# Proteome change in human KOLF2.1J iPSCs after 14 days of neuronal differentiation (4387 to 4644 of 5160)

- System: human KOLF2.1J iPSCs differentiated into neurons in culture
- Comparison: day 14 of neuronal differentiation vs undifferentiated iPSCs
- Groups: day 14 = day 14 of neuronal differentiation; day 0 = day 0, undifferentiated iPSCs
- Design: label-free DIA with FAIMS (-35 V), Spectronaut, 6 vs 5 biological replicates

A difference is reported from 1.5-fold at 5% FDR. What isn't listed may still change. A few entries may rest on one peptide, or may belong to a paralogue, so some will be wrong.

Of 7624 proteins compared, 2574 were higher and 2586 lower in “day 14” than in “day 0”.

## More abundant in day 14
gene	description	factor	replicates_agreeing
HSPA1A/HSPA1B	Heat shock 70 kDa protein 1A	1.8×	6/6
HECTD3	E3 ubiquitin-protein ligase HECTD3	1.8×	6/6
SH3GL2	Endophilin-A1	1.8×	6/6
AMPD2	AMP deaminase 2	1.8×	6/6
UBE3A	Ubiquitin-protein ligase E3A	1.8×	6/6
RSBN1	Lysine-specific demethylase 9	1.8×	6/6
FCSK	L-fucose kinase	1.8×	6/6
EXOC6B	Exocyst complex component 6B	1.8×	6/6
GRHPR	Glyoxylate reductase/hydroxypyruvate reductase	1.8×	6/6
CAPZB	F-actin-capping protein subunit beta	1.8×	6/6
COMMD2	COMM domain-containing protein 2	1.8×	5/5
LGALSL	Galectin-related protein	1.8×	6/6
VAC14	Protein VAC14 homolog	1.8×	6/6
MRPS17	Small ribosomal subunit protein uS17m	1.8×	6/6
PPP1R37	Protein phosphatase 1 regulatory subunit 37	1.8×	6/6
CEP250	Centrosome-associated protein CEP250	1.8×	6/6
PHF20L1	PHD finger protein 20-like protein 1	1.8×	6/6
RNF130	E3 ubiquitin-protein ligase RNF130	1.8×	6/6
RIOK3	Serine/threonine-protein kinase RIO3	1.8×	6/6
GAMT	Guanidinoacetate N-methyltransferase	1.8×	6/6
COX5B	Cytochrome c oxidase subunit 5B, mitochondrial	1.8×	6/6
RAP1GAP2	Rap1 GTPase-activating protein 2	1.8×	6/6
AARSD1	Alanyl-tRNA editing protein Aarsd1	1.8×	6/6
ANK3	Ankyrin-3	1.8×	6/6
RBSN	Rabenosyn-5	1.8×	6/6
S100A13	Protein S100-A13	1.8×	6/6
COMTD1	Catechol O-methyltransferase domain-containing protein 1	1.8×	5/5
FAM83H	Protein FAM83H	1.8×	6/6
NDUFA13	NADH dehydrogenase [ubiquinone] 1 alpha subcomplex subunit 13	1.8×	6/6
ARG2	Arginase-2, mitochondrial	1.8×	6/6
TTC33	Tetratricopeptide repeat protein 33	1.8×	6/6
NFE2L2	Nuclear factor erythroid 2-related factor 2	1.8×	6/6
MT-CO2	Cytochrome c oxidase subunit 2	1.8×	6/6
SLC25A40	Mitochondrial glutathione transporter SLC25A40	1.8×	6/6
PGRMC1	Membrane-associated progesterone receptor component 1	1.8×	6/6
LPGAT1	Acyl-CoA:lysophosphatidylglycerol acyltransferase 1	1.8×	6/6
PLSCR3	Phospholipid scramblase 3	1.8×	6/6
SH3GL3	Endophilin-A3	1.8×	6/6
MMAA	Methylmalonic aciduria type A protein, mitochondrial	1.8×	6/6
SPAST	Spastin	1.8×	6/6
ALG2	Alpha-1,3/1,6-mannosyltransferase ALG2	1.8×	6/6
GALE	UDP-glucose 4-epimerase	1.8×	6/6
SNX14	Sorting nexin-14	1.8×	6/6
PLPBP	Pyridoxal phosphate homeostasis protein	1.8×	5/6
PIK3CD	Phosphatidylinositol 4,5-bisphosphate 3-kinase catalytic subunit delta isoform	1.8×	6/6
ABHD12	Lysophosphatidylserine lipase ABHD12	1.8×	6/6
TMSB10	Thymosin beta-10	1.8×	6/6
TRAPPC4	Trafficking protein particle complex subunit 4	1.8×	6/6
GLUD1	Glutamate dehydrogenase 1, mitochondrial	1.8×	6/6
SGSM3	Small G protein signaling modulator 3	1.8×	5/5
VIPAS39	Spermatogenesis-defective protein 39 homolog	1.8×	6/6
ADO	2-aminoethanethiol dioxygenase	1.8×	6/6
HSD17B10	3-hydroxyacyl-CoA dehydrogenase type-2	1.8×	6/6
FNDC3A	Fibronectin type-III domain-containing protein 3A	1.8×	6/6
COPS4	COP9 signalosome complex subunit 4	1.8×	6/6
CYTH2	Cytohesin-2	1.8×	6/6
ARPC5L	Actin-related protein 2/3 complex subunit 5-like protein	1.8×	6/6
GNB4	Guanine nucleotide-binding protein subunit beta-4	1.8×	4/4
SRSF4	Serine/arginine-rich splicing factor 4	1.8×	6/6
RPTOR	Regulatory-associated protein of mTOR	1.8×	6/6
KHDRBS3	KH domain-containing, RNA-binding, signal transduction-associated protein 3	1.8×	6/6
UBE2V1	Ubiquitin-conjugating enzyme E2 variant 1	1.8×	5/6
UFC1	Ubiquitin-fold modifier-conjugating enzyme 1	1.8×	6/6
CNTNAP2	Contactin-associated protein-like 2	1.8×	6/6
EXOC7	Exocyst complex component 7	1.8×	6/6
LENG9	Leukocyte receptor cluster member 9	1.8×	6/6
NCOA1	Nuclear receptor coactivator 1	1.8×	6/6
CARM1	Histone-arginine methyltransferase CARM1	1.8×	6/6
ZDHHC17	Palmitoyltransferase ZDHHC17	1.8×	6/6
PLXNB1	Plexin-B1	1.8×	6/6
TRIM21	E3 ubiquitin-protein ligase TRIM21	1.8×	6/6
KLHL9	Kelch-like protein 9	1.8×	6/6
NANS	N-acetylneuraminate-9-phosphate synthase	1.8×	6/6
AGTPBP1	Cytosolic carboxypeptidase 1	1.8×	6/6
ADGRL1	Adhesion G protein-coupled receptor L1	1.8×	6/6
FAM120C	Constitutive coactivator of PPAR-gamma-like protein 2	1.8×	6/6
PRIM2	DNA primase large subunit	1.8×	6/6
RMDN3	Regulator of microtubule dynamics protein 3	1.8×	6/6
SNX12	Sorting nexin-12	1.8×	6/6
FOXK1	Forkhead box protein K1	1.8×	6/6
TMT1B	Thiol S-methyltransferase TMT1B	1.8×	5/5
TMEM160	Transmembrane protein 160	1.8×	6/6
ADRM1	Proteasomal ubiquitin receptor ADRM1	1.8×	5/6
XRN1	5'-3' exoribonuclease 1	1.8×	6/6
VPS33A	Vacuolar protein sorting-associated protein 33A	1.8×	6/6
ACOX3	Peroxisomal acyl-coenzyme A oxidase 3	1.8×	6/6
GMPPA	Mannose-1-phosphate guanylyltransferase regulatory subunit alpha	1.8×	6/6
PLEKHA1	Pleckstrin homology domain-containing family A member 1	1.8×	6/6
EXOC1	Exocyst complex component 1	1.8×	6/6
PPP1R16B	Protein phosphatase 1 regulatory inhibitor subunit 16B	1.8×	6/6
GAS2L3	GAS2-like protein 3	1.8×	6/6
LCMT1	Leucine carboxyl methyltransferase 1	1.8×	6/6
BCAT1	Branched-chain-amino-acid aminotransferase, cytosolic	1.8×	6/6
WDR20	WD repeat-containing protein 20	1.8×	6/6
ELMO2	Engulfment and cell motility protein 2	1.8×	6/6
PPP2R2A	Serine/threonine-protein phosphatase 2A 55 kDa regulatory subunit B alpha isoform	1.8×	6/6
TET3	Methylcytosine dioxygenase TET3	1.8×	6/6
ATP5PB	ATP synthase peripheral stalk subunit b, mitochondrial	1.8×	6/6
FAM114A2	Protein FAM114A2	1.8×	6/6
ARHGDIA	Rho GDP-dissociation inhibitor 1	1.8×	6/6
ZNF609	Zinc finger protein 609	1.8×	6/6
ABTB3	Ankyrin repeat- and BTB/POZ domain-containing protein 3	1.8×	6/6
RO60	RNA-binding protein RO60	1.8×	6/6
AHCYL2	Adenosylhomocysteinase 3	1.7×	6/6
PPP2R1A	Serine/threonine-protein phosphatase 2A 65 kDa regulatory subunit A alpha isoform	1.7×	6/6
PEX16	Peroxisomal membrane protein PEX16	1.7×	6/6
CISD2	CDGSH iron-sulfur domain-containing protein 2	1.7×	6/6
MTDH	Protein LYRIC	1.7×	6/6
MSRA	Mitochondrial peptide methionine sulfoxide reductase	1.7×	4/4
EEIG2	EEIG family member 2	1.7×	5/5
EMC6	ER membrane protein complex subunit 6	1.7×	6/6
DBR1	Lariat debranching enzyme	1.7×	6/6
WASH6P	WAS protein family homolog 6	1.7×	6/6
TSC2	Tuberin	1.7×	6/6
CIAO3	Cytosolic iron-sulfur assembly component 3	1.7×	6/6
SH3GLB2	Endophilin-B2	1.7×	6/6
MAP3K20	Mitogen-activated protein kinase kinase kinase 20	1.7×	4/4
ATP7B	Copper-transporting ATPase 2	1.7×	6/6
PTPRA	Receptor-type tyrosine-protein phosphatase alpha	1.7×	6/6
PARP16	Protein mono-ADP-ribosyltransferase PARP16	1.7×	6/6
UCKL1	Uridine-cytidine kinase-like 1	1.7×	6/6
GLB1	Beta-galactosidase	1.7×	6/6
AP3D1	AP-3 complex subunit delta-1	1.7×	6/6
NSFL1C	NSFL1 cofactor p47	1.7×	6/6
PGBD1	PiggyBac transposable element-derived protein 1	1.7×	4/4
CAPZA1	F-actin-capping protein subunit alpha-1	1.7×	6/6
NEUROD6	Neurogenic differentiation factor 6	1.7×	4/4
ADPRS	ADP-ribosylhydrolase ARH3	1.7×	6/6
CCM2	Cerebral cavernous malformations 2 protein	1.7×	6/6

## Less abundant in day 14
gene_name	protein	factor	replicates_agreeing
SNTB2	Beta-2-syntrophin	1.8×	6/6
CNOT9	CCR4-NOT transcription complex subunit 9	1.8×	6/6
TBL1X	F-box-like/WD repeat-containing protein TBL1X	1.8×	6/6
UPF1	Regulator of nonsense transcripts 1	1.8×	6/6
CCDC9	Coiled-coil domain-containing protein 9	1.8×	6/6
PEX3	Peroxisomal biogenesis factor 3	1.8×	6/6
MAU2	MAU2 chromatid cohesion factor homolog	1.8×	6/6
MTERF4	Transcription termination factor 4, mitochondrial	1.8×	6/6
RBM17	Splicing factor 45	1.8×	6/6
SMYD5	Protein-lysine N-trimethyltransferase SMYD5	1.8×	6/6
BRD2	Bromodomain-containing protein 2	1.8×	6/6
YME1L1	ATP-dependent zinc metalloprotease YME1L1	1.8×	6/6
SNRNP35	U11/U12 small nuclear ribonucleoprotein 35 kDa protein	1.8×	5/5
KIF7	Kinesin-like protein KIF7	1.8×	3/3
OAT	Ornithine aminotransferase, mitochondrial	1.8×	6/6
ARHGAP1	Rho GTPase-activating protein 1	1.8×	6/6
SRSF9	Serine/arginine-rich splicing factor 9	1.8×	6/6
MAD1L1	Mitotic spindle assembly checkpoint protein MAD1	1.8×	6/6
DHTKD1	2-oxoadipate dehydrogenase complex component E1	1.7×	6/6
TTI2	TELO2-interacting protein 2	1.7×	6/6
TTC21B	Tetratricopeptide repeat protein 21B	1.7×	6/6
SCPEP1	Retinoid-inducible serine carboxypeptidase	1.7×	4/4
TEFM	Transcription elongation factor, mitochondrial	1.7×	6/6
UCHL3	Ubiquitin carboxyl-terminal hydrolase isozyme L3	1.7×	6/6
ATG14	Beclin 1-associated autophagy-related key regulator	1.7×	6/6
SORD	Sorbitol dehydrogenase	1.7×	6/6
SAMHD1	Deoxynucleoside triphosphate triphosphohydrolase SAMHD1	1.7×	6/6
SMCHD1	Structural maintenance of chromosomes flexible hinge domain-containing protein 1	1.7×	6/6
KANSL2	KAT8 regulatory NSL complex subunit 2	1.7×	6/6
TAB2	TGF-beta-activated kinase 1 and MAP3K7-binding protein 2	1.7×	6/6
RPS14	Small ribosomal subunit protein uS11	1.7×	6/6
ADD3	Gamma-adducin	1.7×	6/6
PYGO2	Pygopus homolog 2	1.7×	6/6
SLC4A2	Anion exchange protein 2	1.7×	6/6
USO1	General vesicular transport factor p115	1.7×	6/6
XRCC1	DNA repair protein XRCC1	1.7×	6/6
RTTN	Rotatin	1.7×	5/5
ZNF532	Zinc finger protein 532	1.7×	6/6
RHBDD3	Rhomboid domain-containing protein 3	1.7×	5/5
ZNF706	Zinc finger protein 706	1.7×	6/6
INTS8	Integrator complex subunit 8	1.7×	5/5
YTHDF3	YTH domain-containing family protein 3	1.7×	6/6
NUP210	Nuclear pore membrane glycoprotein 210	1.7×	6/6
ALDOA	Fructose-bisphosphate aldolase A	1.7×	6/6
TMEM230	Transmembrane protein 230	1.7×	6/6
KDM5D	Lysine-specific demethylase 5D	1.7×	3/3
MRGBP	MRG/MORF4L-binding protein	1.7×	6/6
METTL3	N(6)-adenosine-methyltransferase catalytic subunit METTL3	1.7×	6/6
NXN	Nucleoredoxin	1.7×	6/6
SNRPA	U1 small nuclear ribonucleoprotein A	1.7×	6/6
SLC31A1	High affinity copper uptake protein 1	1.7×	3/3
MEMO1	Protein MEMO1	1.7×	6/6
UBAC1	Ubiquitin-associated domain-containing protein 1	1.7×	6/6
ANXA2	Annexin A2	1.7×	6/6
RPL34	Large ribosomal subunit protein eL34	1.7×	6/6
WIZ	WIZ zinc finger	1.7×	6/6
DDX23	Probable ATP-dependent RNA helicase DDX23	1.7×	6/6
CDK16	Cyclin-dependent kinase 16	1.7×	5/6
CROCC	Rootletin	1.7×	6/6
UXS1	UDP-glucuronic acid decarboxylase 1	1.7×	6/6
AAGAB	Alpha- and gamma-adaptin-binding protein p34	1.7×	6/6
CUTC	Copper homeostasis protein cutC homolog	1.7×	6/6
SPINT2	Kunitz-type protease inhibitor 2	1.7×	6/6
DCP2	m7GpppN-mRNA hydrolase	1.7×	6/6
BZW1	eIF5-mimic protein 2	1.7×	6/6
TADA3	Transcriptional adapter 3	1.7×	6/6
CBLL1	E3 ubiquitin-protein ligase Hakai	1.7×	6/6
EIF4E2	Eukaryotic translation initiation factor 4E type 2	1.7×	6/6
GATAD2B	Transcriptional repressor p66-beta	1.7×	6/6
U2AF2	Splicing factor U2AF 65 kDa subunit	1.7×	6/6
PIK3R2	Phosphatidylinositol 3-kinase regulatory subunit beta	1.7×	6/6
ANP32A	Acidic leucine-rich nuclear phosphoprotein 32 family member A	1.7×	6/6
OTUD7B	OTU domain-containing protein 7B	1.7×	6/6
CDK17	Cyclin-dependent kinase 17	1.7×	6/6
MYO9B	Unconventional myosin-IXb	1.7×	2/2
NSMCE4A	Non-structural maintenance of chromosomes element 4 homolog A	1.7×	5/6
FASTKD1	FAST kinase domain-containing protein 1, mitochondrial	1.7×	6/6
PARG	Poly(ADP-ribose) glycohydrolase	1.7×	6/6
TIAL1	Nucleolysin TIAR	1.7×	6/6
CENPP	Centromere protein P	1.7×	5/5
ZNF24	Zinc finger protein 24	1.7×	6/6
SLC25A26	Mitochondrial S-adenosylmethionine carrier protein	1.7×	4/4
WFS1	Wolframin	1.7×	6/6
PELP1	Proline-, glutamic acid- and leucine-rich protein 1	1.7×	6/6
PIGG	GPI ethanolamine phosphate transferase 2, catalytic subunit	1.7×	6/6
BIRC6	Dual E2 ubiquitin-conjugating enzyme/E3 ubiquitin-protein ligase BIRC6	1.7×	6/6
PPID	Peptidyl-prolyl cis-trans isomerase D	1.7×	6/6
OSTC	Oligosaccharyltransferase complex subunit OSTC	1.7×	6/6
UNC45A	Protein unc-45 homolog A	1.7×	6/6
FUS	RNA-binding protein FUS	1.7×	6/6
CELF1	CUGBP Elav-like family member 1	1.7×	6/6
EPRS1	Bifunctional glutamate/proline--tRNA ligase	1.7×	6/6
SLC33A1	Acetyl-coenzyme A transporter 1	1.7×	5/5
THUMPD1	THUMP domain-containing protein 1	1.7×	6/6
HMGB3	High mobility group protein B3	1.7×	6/6
UBE4A	Ubiquitin conjugation factor E4 A	1.7×	5/6
GTF2F1	General transcription factor IIF subunit 1	1.7×	6/6
EIF2AK3	Eukaryotic translation initiation factor 2-alpha kinase 3	1.7×	6/6
TARBP2	RISC-loading complex subunit TARBP2	1.7×	6/6
GCA	Grancalcin	1.7×	6/6
PRMT1	Protein arginine N-methyltransferase 1	1.7×	6/6
MRPS9	Small ribosomal subunit protein uS9m	1.7×	6/6
RPAP3	RNA polymerase II-associated protein 3	1.7×	6/6
RPL14	Large ribosomal subunit protein eL14	1.7×	6/6
DRG2	Developmentally-regulated GTP-binding protein 2	1.7×	6/6
GBF1	Golgi-specific brefeldin A-resistance guanine nucleotide exchange factor 1	1.7×	6/6
RBBP6	E3 ubiquitin-protein ligase RBBP6	1.7×	6/6
SMAP	Small acidic protein	1.7×	6/6
POLR1D	DNA-directed RNA polymerases I and III subunit RPAC2	1.7×	6/6
GTF3C2	General transcription factor 3C polypeptide 2	1.7×	6/6
RPS8	Small ribosomal subunit protein eS8	1.7×	6/6
SRSF10	Serine/arginine-rich splicing factor 10	1.7×	6/6
IKBKB	Inhibitor of nuclear factor kappa-B kinase subunit beta	1.7×	6/6
TEX10	Testis-expressed protein 10	1.7×	6/6
PLCD3	1-phosphatidylinositol 4,5-bisphosphate phosphodiesterase delta-3	1.7×	5/5
GIPC1	PDZ domain-containing protein GIPC1	1.7×	6/6
ARAP3	Arf-GAP with Rho-GAP domain, ANK repeat and PH domain-containing protein 3	1.7×	6/6
AGL	Glycogen debranching enzyme	1.7×	6/6
PDIA4	Protein disulfide-isomerase A4	1.7×	6/6
PITPNB	Phosphatidylinositol transfer protein beta isoform	1.7×	6/6
PRPF38A	Pre-mRNA-splicing factor 38A	1.7×	6/6
BRAP	BRCA1-associated protein	1.7×	6/6
C1QBP	Complement component 1 Q subcomponent-binding protein, mitochondrial	1.7×	6/6
COL6A1	Collagen alpha-1(VI) chain	1.7×	6/6
GSPT2	Eukaryotic peptide chain release factor GTP-binding subunit ERF3B	1.7×	6/6
FBXO30	F-box only protein 30	1.7×	6/6
OCIAD1	OCIA domain-containing protein 1	1.7×	6/6
KIF13A	Kinesin-like protein KIF13A	1.7×	5/6
ZFAND3	AN1-type zinc finger protein 3	1.7×	4/4